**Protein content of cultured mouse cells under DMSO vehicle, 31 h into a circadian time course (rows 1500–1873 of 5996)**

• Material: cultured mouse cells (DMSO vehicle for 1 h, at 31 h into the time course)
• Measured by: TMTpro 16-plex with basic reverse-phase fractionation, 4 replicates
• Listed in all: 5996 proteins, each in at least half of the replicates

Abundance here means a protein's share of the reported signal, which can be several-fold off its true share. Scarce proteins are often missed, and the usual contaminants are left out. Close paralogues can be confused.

von Willebrand factor A domain-containing protein 8 (Vwa8) [Q8CC88]: 0.019%; Arpin (Arpin) [Q9D0A3]: 0.019%; Glucosamine-6-phosphate deaminase 2 (Gnpda2) [Q9CRC9]: 0.019%; U2 small nuclear ribonucleoprotein A' (Snrpa1) [P57784]: 0.019%; E3 ubiquitin/ISG15 ligase TRIM25 (Trim25) [Q61510]: 0.019%; RNA-binding protein 26 (Rbm26) [Q6NZN0]: 0.019%; WASH complex subunit 4 (Washc4) [Q3UMB9]: 0.019%; STAM-binding protein (Stambp) [Q9CQ26]: 0.019%; Stromal cell-derived factor 2 (Sdf2) [Q9DCT5]: 0.019%; Chitinase domain-containing protein 1 (Chid1) [Q922Q9]: 0.019%; Immunity-related GTPase family M protein 1 (Irgm1) [Q60766]: 0.019%; 2-hydroxyacyl-CoA lyase 2 (Ilvbl) [Q8BU33]: 0.019%; Cytochrome b-c1 complex subunit Rieske, mitochondrial (Uqcrfs1) [Q9CR68]: 0.019%; Latent-transforming growth factor beta-binding protein 2 (Ltbp2) [O08999]: 0.019%; Heterogeneous nuclear ribonucleoprotein Q (Hnrnpr) [Q8VHM5]: 0.019%; Coatomer subunit zeta-1 (Copz1) [P61924]: 0.019%; COP9 signalosome complex subunit 3 (Cops3) [O88543]: 0.019%; Phosphatidylinositol transfer protein beta isoform (Pitpnb) [P53811]: 0.019%; Serine/threonine-protein kinase mTOR (Mtor) [Q9JLN9]: 0.018%; PRA1 family protein 3 (Arl6ip5) [Q8R5J9]: 0.018%; Rho GTPase-activating protein 35 (Arhgap35) [Q91YM2]: 0.018%; Iron-sulfur cluster assembly enzyme ISCU (Iscu) [Q9D7P6]: 0.018%; Fibronectin type III domain-containing protein 3B (Fndc3b) [Q6NWW9]: 0.018%; ATP-dependent RNA helicase DDX18 (Ddx18) [Q8K363]: 0.018%; Arylsulfatase B (Arsb) [P50429]: 0.018%; Cytosolic acyl coenzyme A thioester hydrolase (Acot7) [Q91V12]: 0.018%; cAMP-dependent protein kinase catalytic subunit alpha (Prkaca) [P05132]: 0.018%; Ubiquitin carboxyl-terminal hydrolase 7 (Usp7) [Q6A4J8]: 0.018%; Arfaptin-1 (Arfip1) [G5E8V9]: 0.018%; Regulator of microtubule dynamics protein 1 (Rmdn1) [Q9DCV4]: 0.018%.
Acidic leucine-rich nuclear phosphoprotein 32 family member B (Anp32b) [Q9EST5]: 0.018%; Protein NDRG1 (Ndrg1) [Q62433]: 0.018%; Calcium/calmodulin-dependent protein kinase type II subunit gamma (Camk2g) [Q923T9]: 0.018%; Dehydrogenase/reductase SDR family member 1 (Dhrs1) [Q99L04]: 0.018%; Caspase-6 (Casp6) [O08738]: 0.018%; Protein polybromo-1 (Pbrm1) [Q8BSQ9]: 0.018%; Unconventional myosin-Ib (Myo1b) [P46735]: 0.018%; Large ribosomal subunit protein eL33 (Rpl35a) [O55142]: 0.018%; SR-related and CTD-associated factor 4 (Scaf4) [Q7TSH6]: 0.018%; Voltage-gated monoatomic cation channel TMEM109 (Tmem109) [Q3UBX0]: 0.018%; Rho guanine nucleotide exchange factor 12 (Arhgef12) [Q8R4H2]: 0.018%; Four and a half LIM domains protein 3 (Fhl3) [Q9R059]: 0.018%; SAP domain-containing ribonucleoprotein (Sarnp) [Q9D1J3]: 0.018%; IQ motif and SEC7 domain-containing protein 1 (Iqsec1) [Q8R0S2]: 0.018%; Transformer-2 protein homolog beta (Tra2b) [P62996]: 0.018%; WD repeat-containing protein 91 (Wdr91) [Q7TMQ7]: 0.018%; Methylcrotonoyl-CoA carboxylase beta chain, mitochondrial (Mccc2) [Q3ULD5]: 0.018%; NFX1-type zinc finger-containing protein 1 (Znfx1) [Q8R151]: 0.018%; Actin-related protein 2/3 complex subunit 5-like protein (Arpc5l) [Q9D898]: 0.018%; Mitogen-activated protein kinase kinase kinase kinase 4 (Map4k4) [P97820]: 0.018%; Adenylate kinase 2, mitochondrial (Ak2) [Q9WTP6]: 0.018%; Pyruvate dehydrogenase protein X component, mitochondrial (Pdhx) [Q8BKZ9]: 0.018%; Protein O-GlcNAcase (Oga) [Q9EQQ9]: 0.018%; Gem-associated protein 5 (Gemin5) [Q8BX17]: 0.018%; Sulfite oxidase, mitochondrial (Suox) [Q8R086]: 0.018%; Phosphoinositide 3-kinase regulatory subunit 4 (Pik3r4) [Q8VD65]: 0.018%; Cyclin-dependent kinase 13 (Cdk13) [Q69ZA1]: 0.018%; Transmembrane protein 245 (Tmem245) [B1AZA5]: 0.018%; Transcription elongation factor A protein 1 (Tcea1) [P10711]: 0.018%; Beta-hexosaminidase subunit alpha (Hexa) [P29416]: 0.018%.
Melanoma-associated antigen D1 (Maged2) [Q9ER67]: 0.018%; Paired amphipathic helix protein Sin3a (Sin3a) [Q60520]: 0.018%; AMP deaminase 2 (Ampd2) [Q9DBT5]: 0.018%; Signal peptidase complex subunit 3 (Spcs3) [Q6ZWQ7]: 0.018%; Trimethyllysine dioxygenase, mitochondrial (Tmlhe) [Q91ZE0]: 0.018%; Neutral amino acid transporter A (Slc1a4) [O35874]: 0.018%; Argininosuccinate synthase (Ass1) [P16460]: 0.018%; Glucocorticoid receptor (Nr3c1) [P06537]: 0.018%; Transmembrane protein 209 (Tmem209) [Q8BRG8]: 0.018%; Testis-expressed protein 264 homolog (Tex264) [E9Q137]: 0.018%; Protein mago nashi homolog (Magoh) [P61327]: 0.018%; Pre-mRNA-splicing factor ISY1 homolog (Isy1) [Q69ZQ2]: 0.018%; Glycogen debranching enzyme (Agl) [F8VPN4]: 0.018%; Protein VAC14 homolog (Vac14) [Q80WQ2]: 0.018%; Scavenger receptor class F member 2 (Scarf2) [P59222]: 0.018%; RNA-binding protein FUS (Fus) [P56959]: 0.018%; Holocytochrome c-type synthase (Hccs) [P53702]: 0.018%; Enhancer of rudimentary homolog (Erh) [P84089]: 0.018%; U1 small nuclear ribonucleoprotein 70 kDa (Snrnp70) [Q62376]: 0.018%; Epithelial discoidin domain-containing receptor 1 (Ddr1) [Q03146]: 0.018%; Endothelial differentiation-related factor 1 (Edf1) [Q9JMG1]: 0.018%; NAD-dependent malic enzyme, mitochondrial (Me2) [Q99KE1]: 0.018%; Hydroxysteroid dehydrogenase-like protein 2 (Hsdl2) [Q2TPA8]: 0.018%; Bridge-like lipid transfer protein family member 3B (Bltp3b) [A2RSJ4]: 0.018%; Protoporphyrinogen oxidase (Ppox) [P51175]: 0.018%; Mitotic spindle assembly checkpoint protein MAD1 (Mad1l1) [Q9WTX8]: 0.018%; FAT atypical cadherin 1 (Fat1) [A0A087WRT4]: 0.018%; Dynactin subunit 4 (Dctn4) [Q8CBY8]: 0.018%; Melanoma-associated antigen D1 (Maged1) [Q9QYH6]: 0.018%; Ankyrin repeat and LEM domain-containing protein 2 (Ankle2) [Q6P1H6]: 0.018%.
Decorin (Dcn) [P28654]: 0.018%; Disco-interacting protein 2 homolog B (Dip2b) [Q3UH60]: 0.018%; NADH dehydrogenase [ubiquinone] 1 alpha subcomplex subunit 10, mitochondrial (Ndufa10) [Q99LC3]: 0.018%; Bifunctional 3'-phosphoadenosine 5'-phosphosulfate synthase 1 (Papss1) [Q60967]: 0.018%; Histone-arginine methyltransferase CARM1 (Carm1) [Q9WVG6]: 0.018%; E3 ubiquitin-protein ligase UBR1 (Ubr1) [O70481]: 0.017%; Membrane-associated guanylate kinase, WW and PDZ domain-containing protein 3 (Magi3) [Q9EQJ9]: 0.017%; ATP-dependent RNA helicase DDX19A (Ddx19a) [Q61655]: 0.017%; Very-long-chain 3-oxoacyl-CoA reductase (Hsd17b12) [O70503]: 0.017%; Septin-11 (Septin11) [Q8C1B7]: 0.017%; Cadherin-3 (Cdh3) [P10287]: 0.017%; Intercellular adhesion molecule 1 (Icam1) [P13597]: 0.017%; Integrin alpha-3 (Itga3) [Q62470]: 0.017%; Serine hydrolase BPHL (Bphl) [Q8R164]: 0.017%; Dedicator of cytokinesis protein 11 (Dock11) [A2AF47]: 0.017%; Dystroglycan 1 (Dag1) [Q62165]: 0.017%; ATP-dependent 6-phosphofructokinase, muscle type (Pfkm) [P47857]: 0.017%; Death domain-containing membrane protein NRADD (Nradd) [Q8CJ26]: 0.017%; OCIA domain-containing protein 1 (Ociad1) [Q9CRD0]: 0.017%; Sorting nexin-1 (Snx1) [Q9WV80]: 0.017%; Lanosterol 14-alpha demethylase (Cyp51a1) [Q8K0C4]: 0.017%; Complement component 1 Q subcomponent-binding protein, mitochondrial (C1qbp) [O35658]: 0.017%; Microtubule-associated protein RP/EB family member 3 (Mapre3) [Q6PER3]: 0.017%; Bcl-2-like protein 13 (Bcl2l13) [P59017]: 0.017%; EGF-containing fibulin-like extracellular matrix protein 2 (Efemp2) [Q9WVJ9]: 0.017%; Ras-related protein Rab-34 (Rab34) [Q64008]: 0.017%; Methanethiol oxidase (Selenbp1) [P17563]: 0.017%; Phosphatidylinositol 3-kinase catalytic subunit type 3 (Pik3c3) [Q6PF93]: 0.017%; Interferon induced protein with tetratricpeptide repeats 1B like 1 (Ifit1bl1) [D3Z6F0]: 0.017%; Choline-phosphate cytidylyltransferase A (Pcyt1a) [P49586]: 0.017%.
Delta-1-pyrroline-5-carboxylate dehydrogenase, mitochondrial (Aldh4a1) [Q8CHT0]: 0.017%; Large ribosomal subunit protein uL22 (Rpl17) [Q9CPR4]: 0.017%; Protein phosphatase 1 regulatory subunit 12B (Ppp1r12b) [Q8BG95]: 0.017%; Ras and Rab interactor 1 (Rin1) [Q921Q7]: 0.017%; Sphingomyelin phosphodiesterase 2 (Smpd2) [O70572]: 0.017%; Lysophospholipase D GDPD1 (Gdpd1) [Q9CRY7]: 0.017%; Fatty acyl-CoA reductase 1 (Far1) [Q922J9]: 0.017%; 3-hydroxyacyl-CoA dehydrogenase type-2 (Hsd17b10) [O08756]: 0.017%; Protein phosphatase 1A (Ppm1a) [P49443]: 0.017%; Exocyst complex component 2 (Exoc2) [Q9D4H1]: 0.017%; CD82 antigen (Cd82) [P40237]: 0.017%; Mixed lineage kinase domain-like protein (Mlkl) [Q9D2Y4]: 0.017%; Terminal uridylyltransferase 7 (Tut7) [Q5BLK4]: 0.017%; Flavin reductase (NADPH) (Blvrb) [Q923D2]: 0.017%; TATA element modulatory factor (Tmf1) [B9EKI3]: 0.017%; RuvB-like 1 (Ruvbl1) [P60122]: 0.017%; Prefoldin subunit 6 (Pfdn6) [Q03958]: 0.017%; Phosphatidylinositol-binding clathrin assembly protein (Picalm) [Q7M6Y3]: 0.017%; Sodium/hydrogen exchanger 1 (Slc9a1) [Q61165]: 0.017%; UBX domain-containing protein 4 (Ubxn4) [Q8VCH8]: 0.017%; Focal adhesion kinase 1 (Ptk2) [P34152]: 0.017%; Vacuolar protein sorting-associated protein 11 homolog (Vps11) [Q91W86]: 0.017%; Ubiquitin carboxyl-terminal hydrolase 19 (Usp19) [Q3UJD6]: 0.017%; Lysosome-associated membrane glycoprotein 2 (Lamp2) [P17047]: 0.017%; Microtubule-associated tumor suppressor 1 homolog (Mtus1) [Q5HZI1]: 0.017%; Aldose reductase-related protein 2 (Akr1b8) [P45377]: 0.017%; Tyrosine-protein kinase JAK1 (Jak1) [P52332]: 0.017%; Vacuolar fusion protein CCZ1 homolog (Ccz1) [Q8C1Y8]: 0.017%; Short/branched chain specific acyl-CoA dehydrogenase, mitochondrial (Acadsb) [Q9DBL1]: 0.017%; Histone deacetylase complex subunit SAP18 (Sap18) [O55128]: 0.017%.
Tetratricopeptide repeat protein 1 (Ttc1) [Q91Z38]: 0.017%; Protein diaphanous homolog 2 (Diaph2) [O70566]: 0.017%; Vinexin (Sorbs3) [Q9R1Z8]: 0.017%; Heme oxygenase 2 (Hmox2) [O70252]: 0.017%; Saccharopine dehydrogenase-like oxidoreductase (Sccpdh) [Q8R127]: 0.017%; Y-box-binding protein 3 (Ybx3) [Q9JKB3]: 0.017%; Ras-related C3 botulinum toxin substrate 1 (Rac1) [P63001]: 0.017%; Guanine nucleotide-binding protein G(I)/G(S)/G(O) subunit gamma-12 (Gng12) [Q9DAS9]: 0.017%; Tyrosine-protein phosphatase non-receptor type 12 (Ptpn12) [P35831]: 0.017%; Band 4.1-like protein 3 (Epb41l3) [Q9WV92]: 0.017%; Lysosomal acid phosphatase (Acp2) [P24638]: 0.017%; Mitochondrial fission 1 protein (Fis1) [Q9CQ92]: 0.017%; Flavin-containing monooxygenase 3 (Fmo3) [P97501]: 0.017%; Transmembrane protein 87A (Tmem87a) [Q8BXN9]: 0.017%; Zinc finger protein 512 (Znf512) [Q69Z99]: 0.017%; Signal peptidase complex subunit 2 (Spcs2) [Q9CYN2]: 0.017%; pre-mRNA 3' end processing protein WDR33 (Wdr33) [Q8K4P0]: 0.017%; Slit homolog 2 protein (Slit2) [Q9R1B9]: 0.017%; Prefoldin subunit 2 (Pfdn2) [O70591]: 0.017%; Ferroptosis suppressor protein 1 (Aifm2) [Q8BUE4]: 0.017%; Protein transport protein Sec23B (Sec23b) [Q9D662]: 0.017%; NADH dehydrogenase [ubiquinone] flavoprotein 2, mitochondrial (Ndufv2) [Q9D6J6]: 0.017%; Oxidized low-density lipoprotein receptor 1 (Olr1) [Q9EQ09]: 0.016%; Endoplasmic reticulum-Golgi intermediate compartment protein 3 (Ergic3) [Q9CQE7]: 0.016%; PRA1 family protein 2 (Praf2) [Q9JIG8]: 0.016%; N-terminal kinase-like protein (Scyl1) [Q9EQC5]: 0.016%; Pericentrin (Pcnt) [P48725]: 0.016%; Protein disulfide-isomerase TMX3 (Tmx3) [Q8BXZ1]: 0.016%; Annexin A11 (Anxa11) [P97384]: 0.016%; Ufm1-specific protease 2 (Ufsp2) [Q99K23]: 0.016%.
Serine/threonine-protein kinase 10 (Stk10) [O55098]: 0.016%; Lysosome membrane protein 2 (Scarb2) [O35114]: 0.016%; Fatty acid-binding protein 5 (Fabp5) [Q05816]: 0.016%; CD44 antigen (Cd44) [P15379]: 0.016%; Peptidyl-prolyl cis-trans isomerase FKBP8 (Fkbp8) [O35465]: 0.016%; Polyadenylate-binding protein (Pabpc4) [Q6PHQ9]: 0.016%; Ras-related protein Rab-8A (Rab8a) [P55258]: 0.016%; E3 ubiquitin-protein ligase MIB1 (Mib1) [Q80SY4]: 0.016%; Mitotic checkpoint protein BUB3 (Bub3) [Q9WVA3]: 0.016%; Twinfilin-1 (Twf1) [Q91YR1]: 0.016%; NK13 (Serpinb6b) [O08804]: 0.016%; 26S proteasome regulatory subunit 6B (Psmc4) [P54775]: 0.016%; GRIP and coiled-coil domain-containing protein 1 (Gcc1) [Q9D4H2]: 0.016%; NHL repeat-containing protein 2 (Nhlrc2) [Q8BZW8]: 0.016%; Cdc42 effector protein 1 (Cdc42ep1) [Q91W92]: 0.016%; Exportin-5 (Xpo5) [Q924C1]: 0.016%; Protein canopy homolog 4 (Cnpy4) [Q8BQ47]: 0.016%; Glycylpeptide N-tetradecanoyltransferase 2 (Nmt2) [O70311]: 0.016%; Interferon-induced helicase C domain-containing protein 1 (Ifih1) [Q8R5F7]: 0.016%; Sarcosine dehydrogenase, mitochondrial (Sardh) [Q99LB7]: 0.016%; DDB1- and CUL4-associated factor 8 (Dcaf8) [Q8N7N5]: 0.016%; Dual specificity tyrosine-phosphorylation-regulated kinase 1A (Dyrk1a) [Q61214]: 0.016%; FH1/FH2 domain-containing protein 1 (Fhod1) [Q6P9Q4]: 0.016%; Lipopolysaccharide-responsive and beige-like anchor protein (Lrba) [Q9ESE1]: 0.016%; Sorting nexin-7 (Snx7) [Q9CY18]: 0.016%; N(G),N(G)-dimethylarginine dimethylaminohydrolase 1 (Ddah1) [Q9CWS0]: 0.016%; Cytosolic phospholipase A2 (Pla2g4a) [P47713]: 0.016%; Translin-associated protein X (Tsnax) [Q9QZE7]: 0.016%; Lysosomal acid lipase/cholesteryl ester hydrolase (Lipa) [Q9Z0M5]: 0.016%; Transcription elongation regulator 1 (Tcerg1) [Q8CGF7]: 0.016%.
Lysosome-associated membrane glycoprotein 1 (Lamp1) [P11438]: 0.016%; Regulatory-associated protein of mTOR (Rptor) [Q8K4Q0]: 0.016%; Coiled-coil and C2 domain-containing protein 1A (Cc2d1a) [Q8K1A6]: 0.016%; Protein FAM98B (Fam98b) [Q80VD1]: 0.016%; Rho guanine nucleotide exchange factor 1 (Arhgef1) [Q61210]: 0.016%; Cytosolic 10-formyltetrahydrofolate dehydrogenase (Aldh1l1) [Q8R0Y6]: 0.016%; Charged multivesicular body protein 5 (Chmp5) [Q9D7S9]: 0.016%; Ubiquitin carboxyl-terminal hydrolase 47 (Usp47) [Q8BY87]: 0.016%; Long-chain-fatty-acid--CoA ligase 5 (Acsl5) [Q8JZR0]: 0.016%; Proteasome activator complex subunit 2 (Psme2) [P97372]: 0.016%; Zinc finger and BTB domain-containing protein 20 (Zbtb20) [Q8K0L9]: 0.016%; (E3-independent) E2 ubiquitin-conjugating enzyme UBE2O (Ube2o) [Q6ZPJ3]: 0.016%; Cullin-3 (Cul3) [Q9JLV5]: 0.016%; Protein LSM12 (Lsm12) [Q9D0R8]: 0.016%; RNA-binding protein 15 (Rbm15) [Q0VBL3]: 0.016%; Phosphatidate cytidylyltransferase 2 (Cds2) [Q99L43]: 0.016%; Signal peptidase complex subunit 1 (Spcs1) [Q9D958]: 0.016%; Apoptosis inhibitor 5 (Api5) [O35841]: 0.016%; Guanine nucleotide-binding protein G(I)/G(S)/G(T) subunit beta-1 (Gnb1) [P62874]: 0.016%; ADP-ribosylation factor-like protein 3 (Arl3) [Q9WUL7]: 0.016%; Protein PALS1 (Pals1) [Q9JLB2]: 0.016%; Set1/Ash2 histone methyltransferase complex subunit ASH2 (Ash2l) [Q91X20]: 0.016%; Rab GDP dissociation inhibitor alpha (Gdi1) [P50396]: 0.016%; Calcium/calmodulin-dependent protein kinase type II subunit delta (Camk2d) [Q6PHZ2]: 0.016%; Protein FAM91A1 (Fam91a1) [Q3UVG3]: 0.016%; Mitochondrial import inner membrane translocase subunit TIM50 (Timm50) [Q9D880]: 0.016%; Peptidyl-prolyl cis-trans isomerase FKBP3 (Fkbp3) [Q62446]: 0.016%; Coiled-coil domain-containing protein 80 (Ccdc80) [Q8R2G6]: 0.016%; Rho GTPase-activating protein 17 (Arhgap17) [Q3UIA2]: 0.016%; CTP synthase 1 (Ctps1) [P70698]: 0.016%.
mRNA cap guanine-N(7) methyltransferase (Rnmt) [Q9D0L8]: 0.016%; Protein canopy homolog 3 (Cnpy3) [Q9DAU1]: 0.016%; Medium-chain acyl-CoA ligase ACSF2, mitochondrial (Acsf2) [Q8VCW8]: 0.016%; Solute carrier family 12 member 2 (Slc12a2) [P55012]: 0.016%; Aflatoxin B1 aldehyde reductase member 2 (Akr7a2) [Q8CG76]: 0.016%; Clustered mitochondria protein homolog (Cluh) [Q5SW19]: 0.016%; Nucleotide-binding oligomerization domain-containing protein 1 (Nod1) [Q8BHB0]: 0.016%; Receptor-type tyrosine-protein phosphatase kappa (Ptprk) [P35822]: 0.016%; Galectin-9 (Lgals9) [O08573]: 0.016%; Crystallin beta-gamma domain containing 1 (Crybg1) [A0A0G2JG52]: 0.016%; Annexin A4 (Anxa4) [P97429]: 0.016%; Serine/threonine-protein kinase Nek9 (Nek9) [Q8K1R7]: 0.016%; Procollagen galactosyltransferase 1 (Colgalt1) [Q8K297]: 0.016%; Serine/threonine-protein phosphatase 1 regulatory subunit 10 (Ppp1r10) [Q80W00]: 0.016%; Mitochondrial inner membrane protein Mpv17 (Mpv17) [P19258]: 0.016%; UDP-N-acetylglucosamine--peptide N-acetylglucosaminyltransferase 110 kDa subunit (Ogt) [Q8CGY8]: 0.016%; ATP-dependent RNA helicase DHX29 (Dhx29) [Q6PGC1]: 0.016%; Protein SGT1 homolog (Sugt1) [Q9CX34]: 0.016%; Conserved oligomeric Golgi complex subunit 4 (Cog4) [Q8R1U1]: 0.016%; Mitochondrial-processing peptidase subunit alpha (Pmpca) [Q9DC61]: 0.016%; Oncostatin-M-specific receptor subunit beta (Osmr) [O70458]: 0.016%; Methionine adenosyltransferase 2 subunit beta (Mat2b) [Q99LB6]: 0.016%; H/ACA ribonucleoprotein complex subunit 1 (Gar1) [Q9CY66]: 0.016%; Sterol-4-alpha-carboxylate 3-dehydrogenase, decarboxylating (Nsdhl) [Q9R1J0]: 0.016%; Protein scribble homolog (Scrib) [Q80U72]: 0.016%; Tyrosine-protein kinase JAK2 (Jak2) [Q62120]: 0.016%; Small subunit processome component 20 homolog (Utp20) [Q5XG71]: 0.016%; WD repeat-containing protein 44 (Wdr44) [Q6NVE8]: 0.016%; Thymocyte nuclear protein 1 (Thyn1) [Q91YJ3]: 0.016%; Mesothelin (Msln) [Q61468]: 0.016%.
Aldehyde dehydrogenase family 3 member B1 (Aldh3b1) [Q80VQ0]: 0.016%; Sorting nexin-3 (Snx3) [O70492]: 0.015%; Translation initiation factor eIF2B subunit beta (Eif2b2) [Q99LD9]: 0.015%; SEC24 homolog B, COPII coat complex component (Sec24b) [Q80ZX0]: 0.015%; Small ribosomal subunit protein uS12 (Rps23) [P62267]: 0.015%; E3 ubiquitin-protein ligase CHIP (Stub1) [Q9WUD1]: 0.015%; Monocarboxylate transporter 1 (Slc16a1) [P53986]: 0.015%; Transformation/transcription domain-associated protein (Trrap) [Q80YV3]: 0.015%; Inositol monophosphatase 1 (Impa1) [O55023]: 0.015%; Ubiquitin-associated protein 2 (Ubap2) [Q91VX2]: 0.015%; RNA-binding protein 10 (Rbm10) [Q99KG3]: 0.015%; COMM domain-containing protein 3 (Commd3) [Q63829]: 0.015%; Lactoylglutathione lyase (Glo1) [Q9CPU0]: 0.015%; TIP41-like protein (Tiprl) [Q8BH58]: 0.015%; tRNA (guanine(27)-N(2))-dimethyltransferase (Trmt1l) [A2RSY6]: 0.015%; THO complex subunit 2 (Thoc2) [B1AZI6]: 0.015%; Exocyst complex component 6B (Exoc6b) [A6H5Z3]: 0.015%; Testis-expressed protein 10 (Tex10) [Q3URQ0]: 0.015%; 3-alpha-hydroxysteroid dehydrogenase type 1 (Akr1c14) [Q91WT7]: 0.015%; Mitochondrial Rho GTPase 2 (Rhot2) [Q8JZN7]: 0.015%; Dual specificity mitogen-activated protein kinase kinase 2 (Map2k2) [Q63932]: 0.015%; Small ribosomal subunit protein uS8 (Rps15a) [P62245]: 0.015%; DnaJ homolog subfamily C member 10 (Dnajc10) [Q9DC23]: 0.015%; RNA-binding motif, single-stranded-interacting protein 2 (Rbms2) [Q8VC70]: 0.015%; Vitamin K-dependent gamma-carboxylase (Ggcx) [Q9QYC7]: 0.015%; Rho guanine nucleotide exchange factor 18 (Arhgef18) [Q6P9R4]: 0.015%; ADP-ribosylation factor-binding protein GGA1 (Gga1) [Q8R0H9]: 0.015%; Podocalyxin (Podxl) [Q9R0M4]: 0.015%; Quinone oxidoreductase (Cryz) [P47199]: 0.015%; Protein PRRC1 (Prrc1) [Q3UPH1]: 0.015%.
B-cell receptor-associated protein 29 (Bcap29) [Q61334]: 0.015%; Zinc finger protein ZPR1 (Zpr1) [Q62384]: 0.015%; Transcription factor BTF3 (Btf3) [Q64152]: 0.015%; Acylglycerol kinase, mitochondrial (Agk) [Q9ESW4]: 0.015%; Stomatin-like protein 2, mitochondrial (Stoml2) [Q99JB2]: 0.015%; Protein Noxp20 (Fam114a1) [Q9D281]: 0.015%; Glutaredoxin-related protein 5, mitochondrial (Glrx5) [Q80Y14]: 0.015%; Exocyst complex component 4 (Exoc4) [O35382]: 0.015%; O-phosphoseryl-tRNA(Sec) selenium transferase (Sepsecs) [Q6P6M7]: 0.015%; Eukaryotic translation initiation factor 3 subunit E (Eif3e) [P60229]: 0.015%; Mediator of RNA polymerase II transcription subunit 1 (Med1) [Q925J9]: 0.015%; Nucleolar protein 14 (Nop14) [Q8R3N1]: 0.015%; Double-stranded RNA-binding protein Staufen homolog 1 (Stau1) [Q9Z108]: 0.015%; Cleavage and polyadenylation specificity factor subunit 6 (Cpsf6) [Q6NVF9]: 0.015%; TP53-binding protein 1 (Tp53bp1) [P70399]: 0.015%; Neuroplastin (Nptn) [P97300]: 0.015%; Transmembrane protein 115 (Tmem115) [Q9WUH1]: 0.015%; Pleckstrin homology-like domain family B member 1 (Phldb1) [Q6PDH0]: 0.015%; c-Myc-binding protein (Mycbp) [Q9EQS3]: 0.015%; Glutathione S-transferase A3 (Gsta3) [P30115]: 0.015%; Aldehyde dehydrogenase family 3 member A2 (Aldh3a2) [P47740]: 0.015%; Protein kinase C delta type (Prkcd) [P28867]: 0.015%; ATP-dependent 6-phosphofructokinase, liver type (Pfkl) [P12382]: 0.015%; Long-chain-fatty-acid--CoA ligase 1 (Acsl1) [P41216]: 0.015%; Vacuolar protein sorting-associated protein 4A (Vps4a) [Q8VEJ9]: 0.015%; DENN domain-containing protein 4C (Dennd4c) [A6H8H2]: 0.015%; Proteasome subunit beta type-7 (Psmb7) [P70195]: 0.015%; Coiled-coil domain-containing protein 91 (Ccdc91) [Q9D8L5]: 0.015%; Damage-control phosphatase ARMT1 (Armt1) [A6H630]: 0.015%; ATP synthase F(0) complex subunit g, mitochondrial (Atp5mg) [Q9CPQ8]: 0.015%.
Vacuolar protein sorting-associated protein 26A (Vps26a) [P40336]: 0.015%; Eukaryotic translation initiation factor 3 subunit M (Eif3m) [Q99JX4]: 0.015%; Protein canopy homolog 2 (Cnpy2) [Q9QXT0]: 0.015%; Protein IMPACT (Impact) [O55091]: 0.015%; Trafficking protein particle complex 8 (Trappc8) [A0A286YCX6]: 0.015%; Heat shock-related 70 kDa protein 2 (Hspa2) [P17156]: 0.015%; Coiled-coil and C2 domain-containing protein 1B (Cc2d1b) [Q8BRN9]: 0.015%; Serine protease HTRA2, mitochondrial (Htra2) [Q9JIY5]: 0.015%; PEST proteolytic signal-containing nuclear protein (Pcnp) [Q6P8I4]: 0.015%; Complement C1r-A subcomponent (C1ra) [Q8CG16]: 0.015%; RUS family member 1 (Rusf1) [Q91W34]: 0.015%; Parafibromin (Cdc73) [Q8JZM7]: 0.015%; Golgi resident protein GCP60 (Acbd3) [Q8BMP6]: 0.015%; Tripeptidyl-peptidase 1 (Tpp1) [O89023]: 0.015%; Elongation factor-like GTPase 1 (Efl1) [Q8C0D5]: 0.015%; Enoyl-CoA delta isomerase 2 (Eci2) [Q9WUR2]: 0.015%; DnaJ homolog subfamily C member 11 (Dnajc11) [Q5U458]: 0.015%; Erlin-1 (Erlin1) [Q91X78]: 0.015%; Guanine nucleotide-binding protein-like 1 (Gnl1) [P36916]: 0.015%; Protein enabled homolog (Enah) [Q03173]: 0.015%; Eukaryotic translation elongation factor 1 epsilon-1 (Eef1e1) [Q9D1M4]: 0.015%; Zinc finger ZZ-type and EF-hand domain-containing protein 1 (Zzef1) [Q5SSH7]: 0.015%; Farnesyl pyrophosphate synthase (Fdps) [Q920E5]: 0.015%; SUN domain-containing protein 1 (Sun1) [Q9D666]: 0.015%; High mobility group protein HMG-I/HMG-Y (Hmga1) [P17095]: 0.015%; Pre-mRNA-splicing factor RBM22 (Rbm22) [Q8BHS3]: 0.015%; NADH dehydrogenase [ubiquinone] 1 beta subcomplex subunit 11, mitochondrial (Ndufb11) [O09111]: 0.015%; Serum paraoxonase/lactonase 3 (Pon3) [Q62087]: 0.015%; F-actin-uncapping protein LRRC16A (Carmil1) [Q6EDY6]: 0.015%; KN motif and ankyrin repeat domains 1 (Kank1) [E9Q238]: 0.015%.
Calmodulin-regulated spectrin-associated protein 2 (Camsap2) [Q8C1B1]: 0.014%; Rho guanine nucleotide exchange factor 10 (Arhgef10) [Q8C033]: 0.014%; DnaJ homolog subfamily C member 25 (Dnajc25) [A2ALW5]: 0.014%; Protein S100-A11 (S100a11) [P50543]: 0.014%; Kelch domain-containing protein 4 (Klhdc4) [Q921I2]: 0.014%; Protein S100-A4 (S100a4) [P07091]: 0.014%; Engulfment and cell motility protein 1 (Elmo1) [Q8BPU7]: 0.014%; Cell division cycle protein 16 homolog (Cdc16) [Q8R349]: 0.014%; TBC1 domain family member 9B (Tbc1d9b) [Q5SVR0]: 0.014%; Tubulin-specific chaperone E (Tbce) [Q8CIV8]: 0.014%; NLR family member X1 (Nlrx1) [Q3TL44]: 0.014%; Matrix remodeling-associated protein 8 (Mxra8) [Q9DBV4]: 0.014%; Casein kinase II subunit alpha' (Csnk2a2) [O54833]: 0.014%; Actin-related protein 2/3 complex subunit 3 (Arpc3) [Q9JM76]: 0.014%.